Title: DHX15, RNA helicase, Gallus gallus [F1NHI3]

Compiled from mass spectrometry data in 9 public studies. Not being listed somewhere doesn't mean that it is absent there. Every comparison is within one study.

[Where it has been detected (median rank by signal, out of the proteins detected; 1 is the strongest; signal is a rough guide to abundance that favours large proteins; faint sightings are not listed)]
bursa of Fabricius (Gallus gallus with Reticuloendotheliosis virus) | no. 250 of 5600 (1 study)
DT40 cells | no. 350 of 5100 (2 studies, 250 to 450)
chondrogenic micromass culture | no. 520 of 5900 (1 study)
midbrain | no. 580 of 5800 (1 study)
liver | no. 680 of 5300 (1 study)
brain | no. 870 of 6300 (1 study)
embryonic fibroblasts | no. 850 of 2300 (1 study)

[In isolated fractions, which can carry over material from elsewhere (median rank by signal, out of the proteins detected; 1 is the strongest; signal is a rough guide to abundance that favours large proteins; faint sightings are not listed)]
DT40 cells, chromatin | no. 87 of 4200 (1 study)

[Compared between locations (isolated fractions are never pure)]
migrasomes (collagen) vs cell body — Gallus gallus embryo cells — 1.7× lower (n=3)
migrasomes (trypsin) vs cell body — Gallus gallus embryo cells — 1.7× lower (n=2)